## Nicotinate-nucleotide pyrophosphorylase [carboxylating] (nadC) in Mycobacterium tuberculosis [P9WJJ7]

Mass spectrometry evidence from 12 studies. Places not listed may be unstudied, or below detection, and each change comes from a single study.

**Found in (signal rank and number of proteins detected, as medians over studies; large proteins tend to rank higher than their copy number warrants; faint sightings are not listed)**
* cultured cells  no. 340 of 2000 (11 studies, middle half 280 to 500)

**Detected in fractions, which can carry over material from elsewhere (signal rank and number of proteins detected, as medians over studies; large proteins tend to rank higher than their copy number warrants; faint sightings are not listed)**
* cultured cells, culture medium  no. 130 of 780 (1 study)

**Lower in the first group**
* acid stress pH 4.5 vs pH 6.5 — cell lysate of Mycobacterium tuberculosis clinical isolate S169 cultures — 1.7-fold (n=3)
* acid stress pH 4.5 vs pH 6.5 — culture filtrate of Mycobacterium tuberculosis clinical isolate S169 cultures — quantified only in pH 6.5 (n=3)